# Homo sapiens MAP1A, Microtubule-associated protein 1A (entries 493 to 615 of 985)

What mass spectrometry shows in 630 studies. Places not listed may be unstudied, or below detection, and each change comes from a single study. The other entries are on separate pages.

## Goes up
day 1 vs day 0 of neuronal differentiation, in H9 human embryonic stem cells differentiating into induced neurons by NGN2 induction: 3.2-fold (n=2)
day 2 vs day 0 of neuronal differentiation, in H9 human embryonic stem cells differentiating into induced neurons by NGN2 induction: 6.6-fold (n=2)
day 4 vs day 0 of neuronal differentiation, in H9 human embryonic stem cells differentiating into induced neurons by NGN2 induction: 7.7-fold (n=2)
day 6 vs day 0 of neuronal differentiation, in H9 human embryonic stem cells differentiating into induced neurons by NGN2 induction: 6.8-fold (n=2); this study has 3 more such comparisons
9 days of differentiation vs undifferentiated iPSCs, in human iPSC-derived NGN2-induced glial-free excitatory neurons (igNeurons) differentiated from iPSCs: 12-fold (n=3)
day 40 neurons vs undifferentiated iPSCs, in human iPSC-derived NGN2-induced glial-free excitatory neurons (igNeurons) differentiated from iPSCs: 20-fold (n=3)
day 7 of neuronal induction vs undifferentiated iPSCs, in human iPSC-derived cells carrying doxycycline-inducible NGN2, cultured feeder-free: 18-fold (n=3)
day 14 of neuronal induction vs undifferentiated iPSCs, in human iPSC-derived cells carrying doxycycline-inducible NGN2, cultured feeder-free: 15-fold (n=3)
iPSC-derived endothelial cells (day 21) vs undifferentiated iPSCs, in human iPSC-derived endothelial cells vs human induced pluripotent stem cells: 12-fold (n=3)
day 17 of differentiation vs day 0, in human induced pluripotent stem cells differentiated into keratinocytes in culture: 2.6-fold (n=5)
passage 0 vs day 17 of differentiation, in human induced pluripotent stem cells differentiated into keratinocytes in culture: 1.6-fold (n=5)
day 3 of neuronal differentiation vs undifferentiated iPSCs, in human KOLF2.1J iPSCs differentiated into neurons in culture: 14-fold (n=5)
day 7 of neuronal differentiation vs undifferentiated iPSCs, in human KOLF2.1J iPSCs differentiated into neurons in culture: 21-fold (n=5)
day 10 of neuronal differentiation vs undifferentiated iPSCs, in human KOLF2.1J iPSCs differentiated into neurons in culture: 21-fold (n=5)
day 14 of neuronal differentiation vs undifferentiated iPSCs, in human KOLF2.1J iPSCs differentiated into neurons in culture: 19-fold (n=5); this study has 2 more such comparisons
day 1 vs day 0 of doxycycline-induced NGN3 differentiation, in human NGN3-inducible iPSC-derived neurons (NGN3m line) differentiated in culture: 10-fold (n=3)
day 3 vs day 0 of doxycycline-induced NGN3 differentiation, in human NGN3-inducible iPSC-derived neurons (NGN3m line) differentiated in culture: 46-fold (n=3)
day 5 vs day 0 of doxycycline-induced NGN3 differentiation, in human NGN3-inducible iPSC-derived neurons (NGN3m line) differentiated in culture: 55-fold (n=3)
chronic BRAF-inhibitor resistant vs parental, both DMSO-treated, in human K029A melanoma cells: 1.4-fold (n=3)
HSP90beta knockout vs empty vector, in human K562 cells: 1.7-fold (n=5)
differentiation day 1 (24 h) vs proliferating myoblasts (day -1), in immortalized human KM155C25 skeletal muscle satellite cells: 1.6-fold (n=3)
differentiation day 2 (48 h) vs proliferating myoblasts (day -1), in immortalized human KM155C25 skeletal muscle satellite cells: 1.6-fold (n=3)
differentiation day 3 (72 h) vs proliferating myoblasts (day -1), in immortalized human KM155C25 skeletal muscle satellite cells: 2-fold (n=3)
differentiation day 4 (96 h) vs proliferating myoblasts (day -1), in immortalized human KM155C25 skeletal muscle satellite cells: 2.5-fold (n=3)
day 15 of differentiation vs day 0, wild type, in human LUHMES cells differentiated towards neurons in culture: 3.1-fold (n=3)
classical Hodgkin lymphoma cells vs germinal centre B cells, in laser-microdissected cells from FFPE lymph node tissue of a patient with composite lymphoma: 2.3-fold (n=4, technical repeats)
cisplatin-resistant vs cisplatin-sensitive, in human MDA-MB-231 triple-negative breast cancer cells: 1.7-fold (n=3)
PMA (96 h) vs untreated, in human MO3.13 oligodendroglial cell line: 2.8-fold (n=3)
PMA vs untreated, in human MO3.13 oligodendroglial cell line: 2.2-fold (n=3)
differentiation time point 10 vs time point 1, in human iPSC-derived patterned motor neurons: 4.8-fold (n=2)
IGF1 supplementation vs none, day 3 of differentiation, in primary human myotubes differentiated in culture from skeletal muscle myoblasts in serum-free medium: 1.5-fold (n=4)
day 10 vs day 1 of differentiation, without IGF1, in primary human myotubes differentiated in culture from skeletal muscle myoblasts in serum-free medium: 2-fold (n=4)
day 10 vs day 1 of differentiation, with IGF1, in primary human myotubes differentiated in culture from skeletal muscle myoblasts in serum-free medium: 2.3-fold (n=4)
BCL2 inhibitor (72 h) vs DMSO, in human high-grade serous ovarian cancer cells: 3.1-fold (n=3)
sotorasib (5 days) vs DMSO, in human pancreatic ductal adenocarcinoma cells: 1.5-fold (n=3)
signet ring carcinoma cells vs non-cancerous epithelial cells, in laser-microdissected cells from formalin-fixed prostate tissue of a patient with signet ring cell carcinoma: quantified only in signet ring cells (n=3)
day 3 vs day 0 of neuronal induction, 2D culture, in human ReNcell neural stem cells differentiated into neurons: 2.3-fold (n=2)
day 8 vs day 0 of neuronal induction, 2D culture, in human ReNcell neural stem cells differentiated into neurons: 2.3-fold (n=2)
day 18 vs day 0 of neuronal induction, 2D culture, in human ReNcell neural stem cells differentiated into neurons: 2.3-fold (n=2)
day 3 vs day 0 of neuronal induction, 3D culture, in human ReNcell neural stem cells differentiated into neurons: 1.5-fold (n=2); this study has 2 more such comparisons
palbociclib alone (enlarged) vs palbociclib plus Torin1 for 6 days, in human RPE1 cells arrested in G1 with palbociclib: 1.9-fold (n=3)
enlarged cells vs contact-inhibited cells, both in palbociclib for 6 days, in human RPE1 cells arrested in G1 with palbociclib: 1.7-fold (n=3)
retinoic acid (7 days) vs vehicle, in human SH-SY5Y neuroblastoma cells: quantified only in RA 7 d (n=3)
VZV infection (48 h) vs uninfected, in human SK-N-BE2 neuroblastoma cells: 1.5-fold (n=12)
500 nM decitabine vs untreated, in human SKOV3-IP1 ovarian cancer cells: quantified only in decitabine (n=3)
8 days vs 0 min of differentiation, in human pluripotent stem cells differentiating into cerebral organoids: 1.7-fold (n=4)
2% DMSO vs N2B27 medium without DMSO, in human naive pluripotent stem cells differentiated in 2D culture toward trophectoderm: 3.5-fold
EL133 vs DMSO, in human U2OS cells: 1.5-fold (n=4)
CKD stage 5 vs healthy controls, in urine of adult people: 5.2-fold (n=6)

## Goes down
CR-1-31-B (10 nM, 36 h) vs DMSO, in human A375 melanoma cells: 1.9-fold (n=4)
BRAF-inhibitor-resistant A375R vs parental A375, both DMSO-treated, in BRAF-inhibitor-resistant human A375R melanoma cells selected with PLX4032 vs human A375 melanoma cells: 2-fold (n=4)
HIV-1 and SARS-CoV-2 co-infection vs mock, in primary human brain astrocytes cultured from healthy cortical tissue: 1.3-fold (n=3)
adipogenic differentiation (14 days) vs undifferentiated, in human bone marrow-derived mesenchymal stromal cells expanded in culture: 1.8-fold (n=5)
development group (neonates and infants) vs children and adults, in brain microvessels isolated from post-mortem human cortex: 4.2-fold (n=10)
covalent PIN1 inhibitor CL41 vs DMSO, in cultured human cells: 1.3-fold (n=2)
Torin vs DMSO, in cultured human cells (FamB set): 1.4-fold (n=4)
rosiglitazone vs solvent control, in adipocytes differentiated in culture from stromal vascular fraction cells of human subcutaneous adipose tissue: 1.7-fold (n=7)
STIL vs FOXJ1-negative epithelium, in laser-microdissected epithelial cells from human fallopian tube lesions and high-grade serous carcinoma: 3.8-fold (n=8)
p53 signature vs FOXJ1-negative epithelium, in laser-microdissected epithelial cells from human fallopian tube lesions and high-grade serous carcinoma: 3.5-fold (n=5)
invasive carcinoma vs FOXJ1-negative epithelium, in laser-microdissected epithelial cells from human fallopian tube lesions and high-grade serous carcinoma: 4.7-fold (n=6)
auxin-induced UPF1 depletion (24 h) vs DMSO, in human HCT116 cells with auxin-inducible degron-tagged UPF1: 1.7-fold (n=4)
E326K GCase overexpression vs empty vector, in human Flp-In T-REx HEK293 cells inducibly expressing V5-FLAG-tagged GCase or empty vector: 1.4-fold (n=2)
HBO1 overexpression vs empty vector, in human HEK293T cells: quantified only in vector control (n=3)
NDUFS2 knockout vs wild type, in human HEK293T cells: 1.8-fold (n=3)
HCMV infection (48 h) vs mock, in wild-type cells, in human HFF-1 foreskin fibroblasts: 1.6-fold (n=4)
HCMV infection (72 h) vs mock, in wild-type cells, in human HFF-1 foreskin fibroblasts: 2-fold (n=4)
HCMV infection (48 h) vs mock, in ZAP knockout cells, in human HFF-1 foreskin fibroblasts: 1.7-fold (n=4)
HCMV infection (72 h) vs mock, in ZAP knockout cells, in human HFF-1 foreskin fibroblasts: 2-fold (n=4)
narciclasine (24 h) vs DMSO, in human HMC3 microglial cells: 2.3-fold (n=3)
Torin2 (24 h) vs DMSO, in human HMC3 microglial cells: 2.5-fold (n=3)
PHD2 and GSTP1 double knockout vs control, in human HT29 colorectal cancer cells: 2-fold (n=3)
poliovirus (4 h) vs mock, in polysomes isolated from human Huh7 cells: 2.3-fold (n=3)
PHLDA1 silencing vs control shRNA, in human IMR-32 neuroblastoma cells stably transduced with shRNA lentivirus: 1.9-fold (n=5)
ATG12 knockout vs wild type, in day-12 induced neurons derived from human H9 embryonic stem cells: 1.3-fold (n=3)
iPSC 201B7 vs parental dermal fibroblasts, in human induced pluripotent stem cells 201B7 vs human dermal fibroblasts HDF1388 in culture: 19-fold (n=3)
H1N1 (MOI 5, 5 days) vs mock infection, in human iPSC-derived (KOLF2.1J) neurons differentiated for 21 days: 1.7-fold (n=3)
HSV-1 (MOI 0.1, 5 days) vs mock infection, in human iPSC-derived (KOLF2.1J) neurons differentiated for 21 days: 2.3-fold (n=3)
HSV-1 (MOI 1, 5 days) vs mock infection, in human iPSC-derived (KOLF2.1J) neurons differentiated for 21 days: 1.5-fold (n=3)
day 7 of differentiation vs day 0 iPSCs, in human Ff-I01 iPSCs differentiated into hepatocyte-like cells in 2D culture: 2.1-fold (n=3)
activation for 18 h vs unstimulated, in human Jurkat T cells: 1.5-fold (n=3)
imatinib-resistant ImR vs parental K562, both drug-free, in human K562 chronic myeloid leukemia cells and their imatinib-resistant derivative ImR: 2.2-fold (n=4)
10 nM R1881 vs ethanol vehicle, in human LNCaP cells grown in charcoal-stripped serum medium: 1.9-fold (n=3)
fibrotic honeycomb airways vs non-fibrotic control airways, in airway cells laser-microdissected from human lung tissue sections: 1.5-fold (n=6)
WEHI-092 (6 h) vs DMSO, in human MDA-MB-231 breast cancer cells: quantified only in control 6 h (n=5)
day 120 vs day 40 in hSYN1::dTomato+ neurons, in hSYN1::dTomato-positive cells FACS-sorted from telencephalic organoids grown from human H9 dual reporter stem cells: 1.6-fold (n=3)
triciribine (24 h) vs DMSO (24 h), in human P12-ICHIKAWA T-cell acute lymphoblastic leukemia cells: 1.6-fold (n=4)
RMC-7977 (168 h) vs DMSO, in human PANC-1 pancreatic cancer cells: 1.7-fold (n=3)
day 59 duct-like organoids vs day 13 pancreatic progenitors, in pancreatic cells differentiated in vitro from human embryonic stem cell line HUES8: 1.7-fold (n=3)
rosiglitazone vs DMSO (8 days), in in vitro differentiated human SGBS adipocytes: 1.9-fold (n=3)
10 µM TBBPS vs DMSO (8 days), in in vitro differentiated human SGBS adipocytes: 1.8-fold (n=4)
10 µM TCBPS vs DMSO (8 days), in in vitro differentiated human SGBS adipocytes: 1.6-fold (n=4)
PRDX6 knockout vs wild type, in human SNU475 hepatocarcinoma cells: 1.6-fold (n=4)
semantic dementia vs non-demented controls, in laser-microdissected grey matter of temporal cortex from human post-mortem brain: 1.6-fold (n=22)
10 µM ALGERNON (72 h) vs untreated, in human U251 glioblastoma cells: 1.9-fold (n=3)
DYRK1A knockdown (doxycycline 72 h) vs same cells without doxycycline, in human U251 glioblastoma cells carrying doxycycline-inducible shRNA: 1.8-fold (n=3)
DYRK1A shRNA vs scramble control, both with doxycycline for 72 h, in human U251 glioblastoma cells carrying doxycycline-inducible shRNA: 1.6-fold (n=3)
reconditioning with whole blood vs decellularized, in tissue-engineered human veins: 1.4-fold (n=15)

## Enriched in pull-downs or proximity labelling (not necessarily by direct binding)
p62 pull-down vs IgG control, untreated cells, in anti-p62 immunoprecipitates from human A549 cells vs IgG control immunoprecipitates from human A549 cells: 14-fold (n=4)
RNA4.9 sense probe vs antisense probe, in lncRNA RAP-MS pull-downs from human foreskin fibroblasts lytically infected with HCMV Toledo: quantified only in RNA4.9 sense (n=2)
TurboID-SCAPER pull-down vs untagged cells, both with combretastatin A4, in streptavidin pull-downs of biotinylated proteins from human Flp-In T-REx HEK293 cells: 2.2-fold (n=2)
HA-GABARAP-L2 S87/88A pull-down vs HA-only control, in anti-HA pull-downs from human HEK293T cells: quantified only in S87/88A (n=3)
HA-GABARAP-L2 S87/88D pull-down vs HA-only control, in anti-HA pull-downs from human HEK293T cells: quantified only in S87/88D (n=3)
BirA*-LSD1 pull-down vs BirA*-NLS, in streptavidin pull-downs from human HEK293T cells transiently expressing BirA* fusion proteins: quantified only in LSD1 bait (n=3)
organic solvent extraction followed by Ti4+-IMAC capture vs total cell lysate, in human 293T cells: quantified only in Ti4+-IMAC capture (n=3)
APEX2-HspB2 with equimolar HspB3 vs APEX2-NLS control, in streptavidin pull-downs of biotinylated proteins from human HEK293T cells: 3.6-fold (n=2)
IFNAR2-TurboID vs Lyn11-GFP-TurboID, both with IFN-α2 for 20 min, in streptavidin pull-downs of biotinylated proteins from human MRC-5/hTERT lung fibroblasts expressing TurboID fusions: 64-fold (n=3)
IFNAR2-TurboID vs Lyn11-GFP-TurboID, both with IFN-α2 for 60 min, in streptavidin pull-downs of biotinylated proteins from human MRC-5/hTERT lung fibroblasts expressing TurboID fusions: 72-fold (n=3)
TYK2-TurboID vs TurboID-GFP-NES, no IFN-α2, in streptavidin pull-downs of biotinylated proteins from human MRC-5/hTERT lung fibroblasts expressing TurboID fusions: 2.7-fold (n=3)
TYK2-TurboID vs TurboID-GFP-NES, both with IFN-α2 for 20 min, in streptavidin pull-downs of biotinylated proteins from human MRC-5/hTERT lung fibroblasts expressing TurboID fusions: 2.2-fold (n=3)
TYK2-TurboID vs TurboID-GFP-NES, both with IFN-α2 for 120 min, in streptavidin pull-downs of biotinylated proteins from human MRC-5/hTERT lung fibroblasts expressing TurboID fusions: 2.9-fold (n=3)
TMEM9B-AS1 RNA pull-down vs negative control RNA pull-down, in RNA pull-downs from differentiated primary human skeletal muscle myotubes: 6.6-fold (n=3)
MAP1B pull-down vs control pull-down, cytosolic fraction, in immunoprecipitates from cytosolic fractions of human neural stem cells: quantified only in cytosol MAP1B (n=3)
anti-PCGF6 pull-down vs rabbit IgG, DMSO-treated cells, in RIME pull-downs from human OCI-Ly7 lymphoma cells: quantified only in PCGF6 DMSO (n=4)

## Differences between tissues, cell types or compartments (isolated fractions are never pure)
embryonal carcinoma cells vs foreskin fibroblasts, in Homo sapiens: 15-fold lower (n=3)
density fraction 4 (endo-lysosomal-enriched EVs) vs fraction 1 (plasma membrane-enriched EVs), in extracellular vesicles isolated by density gradient from postmortem brain tissue of individuals with Alzheimer's disease: 1.9-fold lower (n=8)
density fraction 8 vs fraction 1, in extracellular vesicles isolated by density gradient from postmortem brain tissue of individuals with Alzheimer's disease: 2.7-fold lower (n=5)
CAF secretome vs colorectal cancer cell secretome, in Homo sapiens culture medium: 3-fold higher (n=9)
cancer-associated fibroblasts vs cancer cell lines, in Homo sapiens: 32-fold higher (n=3)
artery vs adjacent parenchyma, non-demented control, in Homo sapiens: 2.2-fold lower (n=4)
isolated cerebral vessels vs bulk cortical tissue, in cortical brain tissue of healthy adult humans: 9.3-fold lower (n=4)
cultured fibroblasts vs cultured keratinocytes, in Homo sapiens: quantified only in fibroblasts (n=5)
embryonic stem cells vs foreskin fibroblasts, in Homo sapiens: quantified only in Fibroblasts (n=3)
FOXJ1-positive vs FOXJ1-negative epithelium, in laser-microdissected epithelial cells from human fallopian tube lesions and high-grade serous carcinoma: 4.1-fold higher (n=25)